Bos taurus Nuclear migration protein nudC (NUDC)

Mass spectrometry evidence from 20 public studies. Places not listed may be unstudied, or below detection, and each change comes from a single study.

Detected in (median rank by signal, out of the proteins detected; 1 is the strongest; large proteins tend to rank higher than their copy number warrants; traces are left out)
• MDBK cells: #180 of 3100 (1 study)
• MDBK cells (Bos taurus with Caprine alphaherpesvirus 1): #190 of 3100 (1 study)
• testis: #340 of 4400 (1 study)
• myoblasts: #630 of 4800 (1 study)
• arcuate nucleus: #610 of 4300 (1 study)
• anterior pituitary: #780 of 3800 (1 study)
• kidney: #960 of 5200 (1 study)
• granulosa cells: #850 of 4100 (1 study)
• blastocyst: #650 of 2200 (2 studies, 150 to 1200)
• vitreous humor: #490 of 1200 (1 study)
• cumulus cells: #670 of 2100 (1 study)
• oocytes: #490 of 840 (1 study)
• cerebral cortex: #630 of 1200 (1 study)
• corpus luteum: #810 of 1700 (1 study)
• rumen epithelium: #1200 of 3000 (1 study)
• submandibular gland: #1600 of 3100 (1 study)

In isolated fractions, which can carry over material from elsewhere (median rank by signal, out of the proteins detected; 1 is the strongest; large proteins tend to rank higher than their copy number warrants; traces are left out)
• oviduct, decellularized extracellular matrix: #420 of 2500 (1 study)
• ovarian medulla, decellularized extracellular matrix: #640 of 2200 (1 study)

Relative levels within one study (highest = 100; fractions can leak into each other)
• oviduct decellularized extracellular matrix 100, ovarian medulla decellularized extracellular matrix 53, ovarian cortex decellularized extracellular matrix 48, endometrium decellularized extracellular matrix 46

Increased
• blastocyst vs 8-12 cell stage [pools of 4 in vivo-developed embryos from Holstein donor cows]: 14x (n=4)
• heat inactivation after EV depletion vs no heat inactivation [small extracellular vesicles isolated by ultracentrifugation from foetal bovine serum]: 2.3x (n=3)

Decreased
• TNFα/IL-6/sIL-6R cytokines vs untreated [culture medium of knee articular cartilage explants from 1-2-week-old calves]: 2.3x (n=3)
• injury plus cytokines vs untreated [culture medium of knee articular cartilage explants from 1-2-week-old calves]: 8.5x (n=3)
• conventional differentiation medium vs undifferentiated myoblasts in myoblast medium [primary bovine myoblast lines derived from skeletal muscle and expanded in culture]: 2.4x (n=2)

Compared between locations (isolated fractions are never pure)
• endometrium vs oviduct [Bos taurus decellularized extracellular matrix]: 2.2x lower (n=10)